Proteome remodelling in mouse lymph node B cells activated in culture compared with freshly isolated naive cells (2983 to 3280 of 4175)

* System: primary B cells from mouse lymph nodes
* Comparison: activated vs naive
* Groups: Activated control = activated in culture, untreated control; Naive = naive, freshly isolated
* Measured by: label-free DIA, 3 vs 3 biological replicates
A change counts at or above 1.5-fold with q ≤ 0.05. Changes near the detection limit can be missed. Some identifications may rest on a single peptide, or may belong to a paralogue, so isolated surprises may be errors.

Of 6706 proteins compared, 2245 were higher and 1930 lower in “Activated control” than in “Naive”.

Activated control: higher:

| Gene | Protein | Fold | q |
| --- | --- | --- | --- |
| Msantd2 | Myb/SANT-like DNA-binding domain-containing protein 2 | 2.1-fold | 0.0001 |
| Pdcl3 | Phosducin-like protein 3 | 2.1-fold | 3e-05 |
| Septin2 | Septin-2 | 2.1-fold | 7e-06 |
| Nfatc1 | Nuclear factor of activated T-cells, cytoplasmic 1 | 2.1-fold | 8e-06 |
| Mrps18b | Small ribosomal subunit protein mS40 | 2.1-fold | 0.0009 |
| Commd4 | COMM domain-containing protein 4 | 2.1-fold | 8e-05 |
| Taf7 | Transcription initiation factor TFIID subunit 7 | 2.1-fold | 3e-05 |
| Nup133 | Nuclear pore complex protein Nup133 | 2.1-fold | 0.0002 |
| Psmc1 | 26S proteasome regulatory subunit 4 | 2.1-fold | 2e-06 |
| Txnl1 | Thioredoxin-like protein 1 | 2.1-fold | 2e-05 |
| Dars1 | Aspartate--tRNA ligase, cytoplasmic | 2.1-fold | 2e-06 |
| Acad11 | Acyl-CoA dehydrogenase family member 11 | 2.1-fold | 0.003 |
| Twf1 | Twinfilin-1 | 2.1-fold | 0.0002 |
| Pex7 | Peroxisomal targeting signal 2 receptor | 2.1-fold | 0.02 |
| Mrpl37 | Large ribosomal subunit protein mL37 | 2.1-fold | 1e-05 |
| Chd1 | Chromodomain-helicase-DNA-binding protein 1 | 2.1-fold | 0.0003 |
| Stat5b | Signal transducer and activator of transcription 5B | 2.1-fold | 2e-06 |
| Gtf2h3 | General transcription factor IIH subunit 3 | 2.1-fold | 0.002 |
| Gart | Trifunctional purine biosynthetic protein adenosine-3 | 2.1-fold | 2e-06 |
| Fmnl3 | Formin-like protein 3 | 2.1-fold | 0.007 |
| Derl1 | Derlin-1 | 2.1-fold | 0.0001 |
| Telo2 | Telomere length regulation protein TEL2 homolog | 2.1-fold | 0.0003 |
| Ube2e1 | Ubiquitin-conjugating enzyme E2 E1 | 2.1-fold | 0.003 |
| Ranbp1 | Ran-specific GTPase-activating protein | 2.1-fold | 3e-05 |
| Riox2 | Ribosomal oxygenase 2 | 2.1-fold | 8e-06 |
| Ehd1 | EH domain-containing protein 1 | 2.1-fold | 4e-06 |
| Cul1 | Cullin-1 | 2.1-fold | 0.0002 |
| Usp34 | Ubiquitin carboxyl-terminal hydrolase 34 | 2.1-fold | 0.0002 |
| Acox1 | Peroxisomal acyl-coenzyme A oxidase 1 | 2.1-fold | 0.01 |
| Snap47 | Synaptosomal-associated protein 47 | 2.1-fold | 0.002 |
| Nsun5 | 28S rRNA (cytosine-C(5))-methyltransferase | 2.1-fold | 4e-05 |
| Eif2s3x | Eukaryotic translation initiation factor 2 subunit 3, X-linked | 2.1-fold | 2e-05 |
| Usp10 | Ubiquitin carboxyl-terminal hydrolase 10 | 2.1-fold | 2e-05 |
| Ddx20 | Probable ATP-dependent RNA helicase DDX20 | 2.1-fold | 1e-05 |
| Psmc5 | 26S proteasome regulatory subunit 8 | 2.1-fold | 8e-05 |
| Sdhaf1 | Succinate dehydrogenase assembly factor 1, mitochondrial | 2.1-fold | 0.005 |
| Coil | Coilin | 2.1-fold | 0.002 |
| Churc1 | Protein Churchill | 2.1-fold | 0.0002 |
| Senp3 | Sentrin-specific protease 3 | 2.1-fold | 7e-05 |
| Hm13 | Signal peptide peptidase | 2-fold | 1e-05 |
| Mrps35 | Small ribosomal subunit protein mS35 | 2-fold | 0.0002 |
| Ehd2 | EH domain-containing protein 2 | 2-fold | 0.0002 |
| Clpx | ATP-dependent clpX-like chaperone, mitochondrial | 2-fold | 0.0002 |
| Sdhaf4 | Succinate dehydrogenase assembly factor 4, mitochondrial | 2-fold | 0.009 |
| Txn | Thioredoxin | 2-fold | 3e-05 |
| Rtn4 | Reticulon-4 | 2-fold | 4e-05 |
| Nudcd1 | NudC domain-containing protein 1 | 2-fold | 5e-05 |
| Ube2k | Ubiquitin-conjugating enzyme E2 K | 2-fold | 5e-06 |
| Ebna1bp2 | Probable rRNA-processing protein EBP2 | 2-fold | 5e-05 |
| Gpbp1 | Vasculin | 2-fold | 0.0006 |
| Vbp1 | Prefoldin subunit 3 | 2-fold | 1e-05 |
| Zeb1 | Zinc finger E-box-binding homeobox 1 | 2-fold | 0.01 |
| Mrpl49 | Large ribosomal subunit protein mL49 | 2-fold | 0.004 |
| Fkbp2 | Peptidyl-prolyl cis-trans isomerase FKBP2 | 2-fold | 2e-05 |
| Zc3h15 | Zinc finger CCCH domain-containing protein 15 | 2-fold | 2e-05 |
| Cers4 | Ceramide synthase 4 | 2-fold | 0.007 |
| Hspa2 | Heat shock-related 70 kDa protein 2 | 2-fold | 3e-06 |
| Mrpl22 | Large ribosomal subunit protein uL22m | 2-fold | 6e-05 |
| Fhl3 | Four and a half LIM domains protein 3 | 2-fold | 3e-05 |
| Clip1 | CAP-Gly domain-containing linker protein 1 | 2-fold | 1e-05 |
| Med22 | Mediator of RNA polymerase II transcription subunit 22 | 2-fold | 0.004 |
| Cdk10 | Cyclin-dependent kinase 10 | 2-fold | 0.04 |
| Btaf1 | E9B-TFIID TATA-box binding protein associated factor 1 | 2-fold | 2e-05 |
| H2-T23 | H-2 class I histocompatibility antigen, D-37 alpha chain | 2-fold | 4e-05 |
| Pwp2 | Periodic tryptophan protein 2 homolog | 2-fold | 4e-05 |
| Sik3 | Serine/threonine-protein kinase SIK3 | 2-fold | 0.003 |
| Rpap3 | RNA polymerase II-associated protein 3 | 2-fold | 2e-05 |
| Pdxdc1 | Pyridoxal-dependent decarboxylase domain-containing protein 1 | 2-fold | 8e-05 |
| Eif5a | Eukaryotic translation initiation factor 5A-1 | 2-fold | 8e-06 |
| Larp7 | La-related protein 7 | 2-fold | 1e-05 |
| Ric8a | Chaperone Ric-8A | 2-fold | 3e-05 |
| Snrpc | U1 small nuclear ribonucleoprotein C | 2-fold | 2e-05 |
| Ipo11 | Importin-11 | 2-fold | 0.0004 |
| Slc2a1 | Solute carrier family 2, facilitated glucose transporter member 1 | 2-fold | 0.0004 |
| Mif4gd | MIF4G domain-containing protein | 2-fold | 0.002 |
| Ptcd3 | Small ribosomal subunit protein mS39 | 2-fold | 0.0001 |
| Skp1 | S-phase kinase-associated protein 1 | 2-fold | 7e-05 |
| Clptm1 | Putative lipid scramblase CLPTM1 | 2-fold | 1e-05 |
| Timm22 | Mitochondrial import inner membrane translocase subunit Tim22 | 2-fold | 0.0004 |
| Hikeshi | Protein Hikeshi | 2-fold | 0.0005 |
| Mrps5 | Small ribosomal subunit protein uS5m | 2-fold | 0.0001 |
| Timm29 | Mitochondrial import inner membrane translocase subunit Tim29 | 2-fold | 0.0002 |
| Bzw1 | eIF5-mimic protein 2 | 2-fold | 1e-05 |
| Tes | Testin | 2-fold | 1e-05 |
| Atl2 | Atlastin-2 | 2-fold | 0.0009 |
| Vta1 | Vacuolar protein sorting-associated protein VTA1 homolog | 2-fold | 1e-05 |
| Lman1 | Protein ERGIC-53 | 2-fold | 0.0001 |
| Ube2g1 | Ubiquitin-conjugating enzyme E2 G1 | 2-fold | 0.0001 |
| Gcc2 | GRIP and coiled-coil domain-containing protein 2 | 2-fold | 0.002 |
| Cdk17 | Cyclin-dependent kinase 17 | 2-fold | 7e-05 |
| Rad18 | E3 ubiquitin-protein ligase RAD18 | 2-fold | 0.004 |
| Chordc1 | Cysteine and histidine-rich domain-containing protein 1 | 2-fold | 8e-05 |
| Mad2l1 | Mitotic spindle assembly checkpoint protein MAD2A | 2-fold | 0.0004 |
| Rbm12b1 | RNA-binding protein 12B-A | 2-fold | 0.02 |
| Psmd13 | 26S proteasome non-ATPase regulatory subunit 13 | 2-fold | 1e-05 |
| Mrps27 | Small ribosomal subunit protein mS27 | 2-fold | 9e-05 |
| Pum1 | Pumilio homolog 1 | 2-fold | 2e-05 |
| Hyou1 | Hypoxia up-regulated protein 1 | 2-fold | 4e-06 |
| Tubb5 | Tubulin beta-5 chain | 2-fold | 3e-05 |
| Naa35 | N-alpha-acetyltransferase 35, NatC auxiliary subunit | 2-fold | 2e-05 |
| Mnt | Max-binding protein MNT | 2-fold | 0.05 |
| Znf622 | Cytoplasmic 60S subunit biogenesis factor ZNF622 | 2-fold | 4e-05 |
| Micos10 | MICOS complex subunit Mic10 | 2-fold | 0.01 |
| Ppp2r1b | Serine/threonine-protein phosphatase 2A 65 kDa regulatory subunit A beta isoform | 2-fold | 0.0005 |
| Polr3b | DNA-directed RNA polymerase III subunit RPC2 | 2-fold | 0.006 |
| Mrpl47 | Large ribosomal subunit protein uL29m | 2-fold | 3e-05 |
| Kri1 | Protein KRI1 homolog | 2-fold | 0.0003 |
| Ubap1 | Ubiquitin-associated protein 1 | 2-fold | 0.05 |
| Pelo | Protein pelota homolog | 2-fold | 0.002 |
| Larp4b | La-related protein 4B | 2-fold | 5e-05 |
| Mrpl23 | Large ribosomal subunit protein uL23m | 2-fold | 0.0002 |
| Kdm5d | Lysine-specific demethylase 5D | 2-fold | 0.003 |
| Akt1s1 | Proline-rich AKT1 substrate 1 | 2-fold | 0.05 |
| Ube2q1 | Ubiquitin-conjugating enzyme E2 Q1 | 2-fold | 0.001 |
| Mrps33 | Small ribosomal subunit protein mS33 | 2-fold | 0.002 |
| Wdr4 | tRNA (guanine-N(7)-)-methyltransferase non-catalytic subunit WDR4 | 2-fold | 4e-05 |
| Apob | Apolipoprotein B-100 | 2-fold | 0.0003 |
| Gspt1 | Eukaryotic peptide chain release factor GTP-binding subunit ERF3A | 2-fold | 9e-06 |
| Pole3 | DNA polymerase epsilon subunit 3 | 2-fold | 0.0002 |
| Pcyt2 | Ethanolamine-phosphate cytidylyltransferase | 2-fold | 0.0002 |
| Eif4g2 | Eukaryotic translation initiation factor 4 gamma 2 | 2-fold | 5e-06 |
| Mrpl45 | Large ribosomal subunit protein mL45 | 2-fold | 0.001 |
| Arid3a | AT-rich interactive domain-containing protein 3A | 2-fold | 0.0003 |
| Mia2 | Melanoma inhibitory activity protein 2 | 2-fold | 0.003 |
| Gtf2i | General transcription factor II-I | 2-fold | 7e-06 |
| Dnttip2 | Deoxynucleotidyltransferase terminal-interacting protein 2 | 2-fold | 1e-05 |
| Vamp2 | Vesicle-associated membrane protein 2 | 2-fold | 0.003 |
| Rexo2 | Oligoribonuclease, mitochondrial | 2-fold | 3e-05 |
| Zbtb1 | Zinc finger and BTB domain-containing protein 1 | 2-fold | 0.0007 |
| Prmt5 | Protein arginine N-methyltransferase 5 | 2-fold | 4e-06 |
| H2-Eb1 | H-2 class II histocompatibility antigen, E-B beta chain | 2-fold | 5e-06 |
| Tsr2 | Pre-rRNA-processing protein TSR2 homolog | 2-fold | 0.0003 |
| Arf2 | ADP-ribosylation factor 2 | 2-fold | 0.02 |
| Mrpl27 | Large ribosomal subunit protein bL27m | 2-fold | 0.0003 |
| Sigmar1 | Sigma non-opioid intracellular receptor 1 | 2-fold | 0.003 |
| Erh | Enhancer of rudimentary homolog | 1.9-fold | 0.0001 |
| Rpl10 | Large ribosomal subunit protein uL16 | 1.9-fold | 2e-05 |
| Mcl1 | Induced myeloid leukemia cell differentiation protein Mcl-1 homolog | 1.9-fold | 0.0002 |
| Myl12a | Q6Myosin, light chain 12A, regulatory, non-sarcomeric | 1.9-fold | 0.0001 |
| Rpl5 | Large ribosomal subunit protein uL18 | 1.9-fold | 5e-06 |
| Arl3 | ADP-ribosylation factor-like protein 3 | 1.9-fold | 0.0001 |
| Mnat1 | CDK-activating kinase assembly factor MAT1 | 1.9-fold | 0.0007 |
| Ankhd1 | E9Ankyrin repeat and KH domain containing 1 | 1.9-fold | 2e-05 |
| Mycbp | c-Myc-binding protein | 1.9-fold | 0.0002 |
| Rnf20 | E3 ubiquitin-protein ligase BRE1A | 1.9-fold | 2e-05 |
| Sec61a1 | Protein transport protein Sec61 subunit alpha isoform 1 | 1.9-fold | 1e-05 |
| Adi1 | Acireductone dioxygenase | 1.9-fold | 7e-05 |
| Syvn1 | E3 ubiquitin-protein ligase synoviolin | 1.9-fold | 0.0001 |
| Ndufs4 | NADH dehydrogenase [ubiquinone] iron-sulfur protein 4, mitochondrial | 1.9-fold | 0.001 |

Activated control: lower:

| Symbol | Protein | Fold | q |
| --- | --- | --- | --- |
| Clk3 | Dual specificity protein kinase CLK3 | 1.9-fold | 0.0003 |
| Rbmxl1 | RNA binding motif protein, X-linked-like-1 | 1.9-fold | 0.003 |
| Lta4h | Leukotriene A-4 hydrolase | 1.9-fold | 7e-06 |
| Tut7 | Terminal uridylyltransferase 7 | 1.9-fold | 0.0001 |
| Vdac3 | Non-selective voltage-gated ion channel VDAC3 | 1.9-fold | 3e-05 |
| Lmnb2 | Lamin-B2 | 1.9-fold | 3e-05 |
| Bloc1s5 | Biogenesis of lysosome-related organelles complex 1 subunit 5 | 1.9-fold | 0.001 |
| Ep400 | E1A-binding protein p400 | 1.9-fold | 0.0001 |
| Msn | Moesin | 1.9-fold | 1e-05 |
| Hnrnpul1 | Heterogeneous nuclear ribonucleoprotein U-like protein 1 | 1.9-fold | 1e-05 |
| Cnn3 | Calponin-3 | 1.9-fold | 8e-06 |
| Irf2bpl | Probable E3 ubiquitin-protein ligase IRF2BPL | 1.9-fold | 0.0001 |
| Dennd1b | DENN domain-containing protein 1B | 1.9-fold | 0.005 |
| Znf318 | Zinc finger protein 318 | 1.9-fold | 4e-05 |
| Ilvbl | 2-hydroxyacyl-CoA lyase 2 | 1.9-fold | 0.0004 |
| Tbc1d1 | TBC1 domain family member 1 | 1.9-fold | 4e-05 |
| Pten | Phosphatidylinositol 3,4,5-trisphosphate 3-phosphatase and dual-specificity protein phosphatase PTEN | 1.9-fold | 0.005 |
| Ostc | Oligosaccharyltransferase complex subunit OSTC | 1.9-fold | 0.002 |
| Tubgcp2 | Gamma-tubulin complex component 2 | 1.9-fold | 0.0003 |
| Kctd18 | Q6Kctd18 protein | 1.9-fold | 0.03 |
| Cd200 | OX-2 membrane glycoprotein | 1.9-fold | 0.0005 |
| Letmd1 | LETM1 domain-containing protein 1 | 1.9-fold | 0.0005 |
| Rab1b | Ras-related protein Rab-1B | 1.9-fold | 3e-05 |
| Atp2a3 | Sarcoplasmic/endoplasmic reticulum calcium ATPase 3 | 1.9-fold | 8e-05 |
| Mideas | E9Q2Mitotic deacetylase associated SANT domain protein | 1.9-fold | 1e-05 |
| Washc4 | WASH complex subunit 4 | 1.9-fold | 0.002 |
| Oard1 | ADP-ribose glycohydrolase OARD1 | 1.9-fold | 3e-05 |
| Tfam | Transcription factor A, mitochondrial | 1.9-fold | 8e-05 |
| Abhd14b | Putative protein-lysine deacylase ABHD14B | 1.9-fold | 0.0001 |
| Eml2 | Echinoderm microtubule-associated protein-like 2 | 1.9-fold | 1e-05 |
| Naxe | NAD(P)H-hydrate epimerase | 1.9-fold | 8e-06 |
| Khdc4 | KH homology domain-containing protein 4 | 1.9-fold | 0.007 |
| Slc25a3 | Solute carrier family 25 member 3 | 1.9-fold | 7e-05 |
| Hmgb1 | High mobility group protein B1 | 1.9-fold | 8e-05 |
| Hpcal1 | Hippocalcin-like protein 1 | 1.9-fold | 0.004 |
| Ccnl1 | Cyclin-L1 | 1.9-fold | 0.02 |
| Ttpal | Alpha-tocopherol transfer protein-like | 1.9-fold | 3e-05 |
| Csrp1 | Cysteine and glycine-rich protein 1 | 1.9-fold | 9e-05 |
| Myo1g | Unconventional myosin-Ig | 1.9-fold | 4e-06 |
| Trit1 | tRNA dimethylallyltransferase | 1.9-fold | 0.02 |
| Hadhb | Trifunctional enzyme subunit beta, mitochondrial | 1.9-fold | 5e-05 |
| Nagk | N-acetyl-D-glucosamine kinase | 1.9-fold | 0.0003 |
| Pxk | PX domain-containing protein kinase-like protein | 1.9-fold | 5e-05 |
| Cep95 | Centrosomal protein of 95 kDa | 1.9-fold | 0.04 |
| Prkag2 | 5'-AMP-activated protein kinase subunit gamma-2 | 1.9-fold | 0.002 |
| Tyk2 | Non-receptor tyrosine-protein kinase TYK2 | 1.9-fold | 0.001 |
| Inpp1 | Inositol polyphosphate 1-phosphatase | 1.9-fold | 0.0004 |
| Sptbn1 | Spectrin beta chain, non-erythrocytic 1 | 1.9-fold | 6e-06 |
| Ptrh2 | Peptidyl-tRNA hydrolase 2, mitochondrial | 1.9-fold | 0.0002 |
| Glcci1 | Glucocorticoid-induced transcript 1 protein | 1.9-fold | 0.01 |
| Camk2d | Calcium/calmodulin-dependent protein kinase type II subunit delta | 1.9-fold | 2e-05 |
| Klf13 | Krueppel-like factor 13 | 1.9-fold | 0.0004 |
| Chm | Rab proteins geranylgeranyltransferase component A 1 | 1.9-fold | 0.0006 |
| Ppp2r5c | Serine/threonine-protein phosphatase 2A 56 kDa regulatory subunit gamma isoform | 1.9-fold | 0.001 |
| Pacc1 | Proton-activated chloride channel | 1.9-fold | 0.001 |
| Npepl1 | Probable aminopeptidase NPEPL1 | 1.9-fold | 0.0003 |
| Ppp6c | Serine/threonine-protein phosphatase 6 catalytic subunit | 1.9-fold | 3e-05 |
| Tma7 | Translation machinery-associated protein 7 | 1.9-fold | 0.0005 |
| Ighv1-18 | A0A0A6Immunoglobulin heavy variable V1-18 | 1.9-fold | 6e-05 |
| Ptbp1 | Polypyrimidine tract-binding protein 1 | 1.9-fold | 6e-06 |
| Coro1a | Coronin-1A | 1.9-fold | 4e-05 |
| Arid4a | AT-rich interactive domain-containing protein 4A | 1.9-fold | 0.005 |
| Gstm1 | Glutathione S-transferase Mu 1 | 1.9-fold | 4e-05 |
| Med13 | Mediator of RNA polymerase II transcription subunit 13 | 1.9-fold | 0.001 |
| Terf2ip | Telomeric repeat-binding factor 2-interacting protein 1 | 1.9-fold | 0.0002 |
| Wdr5 | WD repeat-containing protein 5 | 1.9-fold | 6e-05 |
| Ppp3cc | Serine/threonine-protein phosphatase 2B catalytic subunit gamma isoform | 1.9-fold | 0.003 |
| Blk | Tyrosine-protein kinase Blk | 1.9-fold | 0.0006 |
| Igtp | Immunity-related GTPase family M protein 3 | 1.9-fold | 4e-05 |
| Pigt | GPI-anchor transamidase component PIGT | 1.8-fold | 0.0005 |
| Slc9a1 | Sodium/hydrogen exchanger 1 | 1.8-fold | 0.01 |
| Mtx2 | Metaxin-2 | 1.8-fold | 0.01 |
| Map2k5 | Dual specificity mitogen-activated protein kinase kinase 5 | 1.8-fold | 0.03 |
| Unc119b | Protein unc-119 homolog B | 1.8-fold | 0.0001 |
| Smc6 | Structural maintenance of chromosomes protein 6 | 1.8-fold | 0.0001 |
| Plgrkt | Plasminogen receptor (KT) | 1.8-fold | 0.0003 |
| Arpc1b | Actin-related protein 2/3 complex subunit 1B | 1.8-fold | 4e-05 |
| Anp32a | Acidic leucine-rich nuclear phosphoprotein 32 family member A | 1.8-fold | 0.0001 |
| Coq9 | Ubiquinone biosynthesis protein COQ9, mitochondrial | 1.8-fold | 0.001 |
| Psmb10 | Proteasome subunit beta type-10 | 1.8-fold | 4e-05 |
| Trim5 | E9Tripartite motif-containing 5 | 1.8-fold | 0.0004 |
| Mtch1 | Mitochondrial carrier homolog 1 | 1.8-fold | 0.001 |
| Ahdc1 | Transcription factor Gibbin | 1.8-fold | 0.0002 |
| Arl14ep | ARL14 effector protein | 1.8-fold | 0.01 |
| Pafah1b3 | Platelet-activating factor acetylhydrolase IB subunit alpha1 | 1.8-fold | 0.0008 |
| Sh3glb2 | Endophilin-B2 | 1.8-fold | 0.0003 |
| Aamdc | Mth938 domain-containing protein | 1.8-fold | 0.003 |
| Twf2 | Twinfilin-2 | 1.8-fold | 2e-05 |
| Mcu | Calcium uniporter protein, mitochondrial | 1.8-fold | 0.0005 |
| Cdk5 | Cyclin-dependent kinase 5 | 1.8-fold | 6e-05 |
| Hdac7 | Histone deacetylase 7 | 1.8-fold | 0.005 |
| Man2b1 | Lysosomal alpha-mannosidase | 1.8-fold | 0.01 |
| Hibch | 3-hydroxyisobutyryl-CoA hydrolase, mitochondrial | 1.8-fold | 2e-05 |
| Chmp3 | Charged multivesicular body protein 3 | 1.8-fold | 0.002 |
| Gmfb | Glia maturation factor beta | 1.8-fold | 8e-06 |
| Ngly1 | Peptide-N(4)-(N-acetyl-beta-glucosaminyl)asparagine amidase | 1.8-fold | 0.007 |
| Galns | N-acetylgalactosamine-6-sulfatase | 1.8-fold | 0.04 |
| Zmynd8 | Q3U1Zinc finger, MYND-type containing 8 | 1.8-fold | 0.001 |
| Cpsf6 | Cleavage and polyadenylation specificity factor subunit 6 | 1.8-fold | 0.0005 |
| Cfap298 | Cilia- and flagella-associated protein 298 | 1.8-fold | 0.01 |
| Rtn4ip1 | NAD(P)H oxidoreductase RTN4IP1, mitochondrial | 1.8-fold | 0.0002 |
| Exoc2 | Exocyst complex component 2 | 1.8-fold | 0.0004 |
| Ddx39b | Spliceosome RNA helicase Ddx39b | 1.8-fold | 5e-05 |
| Hadha | Trifunctional enzyme subunit alpha, mitochondrial | 1.8-fold | 0.0001 |
| Ubr1 | E3 ubiquitin-protein ligase UBR1 | 1.8-fold | 5e-05 |
| Rab19 | Ras-related protein Rab-19 | 1.8-fold | 0.03 |
| Slc9a7 | Sodium/hydrogen exchanger 7 | 1.8-fold | 0.0001 |
| Gys1 | Glycogen [starch] synthase, muscle | 1.8-fold | 0.0002 |
| Dld | Dihydrolipoyl dehydrogenase, mitochondrial | 1.8-fold | 1e-05 |
| Dpf2 | Zinc finger protein ubi-d4 | 1.8-fold | 3e-05 |
| Capg | Macrophage-capping protein | 1.8-fold | 0.0001 |
| Fam104a | A2A6Family with sequence similarity 104, member A | 1.8-fold | 0.0009 |
| Glb1 | Beta-galactosidase | 1.8-fold | 0.001 |
| Ublcp1 | Ubiquitin-like domain-containing CTD phosphatase 1 | 1.8-fold | 8e-05 |
| Stk4 | Serine/threonine-protein kinase 4 | 1.8-fold | 2e-05 |
| Slc44a2 | Choline transporter-like protein 2 | 1.8-fold | 1e-05 |
| Gtf3c1 | General transcription factor 3C polypeptide 1 | 1.8-fold | 4e-05 |
| Trp53i11 | Tumor protein p53-inducible protein 11 | 1.8-fold | 0.0006 |
| Rras | Ras-related protein R-Ras | 1.8-fold | 0.006 |
| Clic1 | Chloride intracellular channel protein 1 | 1.8-fold | 0.0002 |
| Bahd1 | Bromo adjacent homology domain-containing 1 protein | 1.8-fold | 0.03 |
| Q9CRW3 | UPF0538 protein C2orf76 homolog | 1.8-fold | 0.02 |
| Tsnax | Translin-associated protein X | 1.8-fold | 0.0001 |
| Crot | Peroxisomal carnitine O-octanoyltransferase | 1.8-fold | 0.001 |
| Gbe1 | 1,4-alpha-glucan-branching enzyme | 1.8-fold | 0.0008 |
| Frg1 | Protein FRG1 | 1.8-fold | 1e-05 |
| Mroh1 | Maestro heat-like repeat-containing protein family member 1 | 1.8-fold | 0.002 |
| Ubxn6 | UBX domain-containing protein 6 | 1.8-fold | 0.001 |
| Vrk2 | Serine/threonine-protein kinase VRK2 | 1.8-fold | 0.0004 |
| Ankrd13a | Ankyrin repeat domain-containing protein 13A | 1.8-fold | 0.0002 |
| Alg11 | GDP-Man:Man(3)GlcNAc(2)-PP-Dol alpha-1,2-mannosyltransferase | 1.8-fold | 0.01 |
| Top2b | DNA topoisomerase 2-beta | 1.8-fold | 0.01 |
| Tln1 | Talin-1 | 1.8-fold | 3e-05 |
| Arap1 | Arf-GAP with Rho-GAP domain, ANK repeat and PH domain-containing protein 1 | 1.8-fold | 0.0001 |
| Elovl1 | Very long chain fatty acid elongase 1 | 1.8-fold | 0.02 |
| Dnm2 | Dynamin-2 | 1.8-fold | 1e-05 |
| Lnpep | Leucyl-cystinyl aminopeptidase | 1.8-fold | 2e-05 |
| Trim26 | Tripartite motif-containing protein 26 | 1.8-fold | 0.003 |
| Gpd1l | Glycerol-3-phosphate dehydrogenase 1-like protein | 1.8-fold | 2e-05 |
| Rab14 | Ras-related protein Rab-14 | 1.8-fold | 0.0003 |
| Cbx6 | Chromobox protein homolog 6 | 1.8-fold | 0.03 |
| Ptp4a3 | Protein tyrosine phosphatase type IVA 3 | 1.8-fold | 0.03 |
| Pced1b | PC-esterase domain-containing protein 1B | 1.8-fold | 0.02 |
| Rac1 | Ras-related C3 botulinum toxin substrate 1 | 1.8-fold | 3e-05 |
| Impa1 | Inositol monophosphatase 1 | 1.8-fold | 3e-05 |
| Ciao3 | Cytosolic iron-sulfur assembly component 3 | 1.8-fold | 0.0003 |
| Trappc2l | Trafficking protein particle complex subunit 2-like protein | 1.8-fold | 0.01 |
| Vav1 | Proto-oncogene vav | 1.8-fold | 5e-05 |
| Uvrag | UV radiation resistance-associated protein | 1.8-fold | 8e-05 |